## Bacillus subtilis lacking the small RNA RosA compared with wild type in LB

RosA (S345) is a small regulatory RNA in Bacillus subtilis that base-pairs with the sRNAs RoxS and FsrA and acts as a sponge, limiting their ability to repress target mRNAs. RoxS and FsrA repress genes of central carbon metabolism, the TCA cycle and redox balance. Here cells deleted for rosA were compared with wild type, both grown in LB to mid-exponential phase.

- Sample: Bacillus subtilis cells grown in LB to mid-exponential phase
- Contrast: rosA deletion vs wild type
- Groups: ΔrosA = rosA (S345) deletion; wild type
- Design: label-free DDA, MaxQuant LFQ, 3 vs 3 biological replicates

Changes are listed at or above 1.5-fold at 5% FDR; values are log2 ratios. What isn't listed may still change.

Of 1668 proteins tested, 2 were higher and 8 lower in “ΔrosA” than in “wild type”.

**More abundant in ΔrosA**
- upp Uracil phosphoribosyltransferase [P39149]: +1.0, 3/3 agree
- licH Probable 6-phospho-beta-glucosidase [P46320]: +0.8, 3/3 agree

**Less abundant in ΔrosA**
- acsA Acetyl-coenzyme A synthetase [P39062]: -1.9, 3/3 agree
- spoVS Stage V sporulation protein S [P45693]: -1.4, 3/3 agree
- nadK2 NAD kinase 2 [O34934]: -1.1, 3/3 agree
- yrhF Uncharacterized protein YrhF [O05398]: -1.0, 3/3 agree
- etfA Electron transfer flavoprotein subunit alpha [P94551]: -0.9, 3/3 agree
- odhA 2-oxoglutarate dehydrogenase E1 component [P23129]: -0.8, 3/3 agree
- yvyI Putative mannose-6-phosphate isomerase YvyI [P39841]: -0.8, 3/3 agree
- sucD Succinate--CoA ligase [ADP-forming] subunit alpha [P80865]: -0.7, 3/3 agree

The proteins lower in the deletion include acetyl-CoA synthetase (AcsA), NAD kinase 2 (PpnKB), YrhF, the electron transfer flavoprotein EtfA and TCA cycle enzymes (2-oxoglutarate dehydrogenase E1 and succinyl-CoA ligase), which are known or predicted targets of RoxS or FsrA. This pattern fits stronger repression by these sRNAs once their sponge is removed.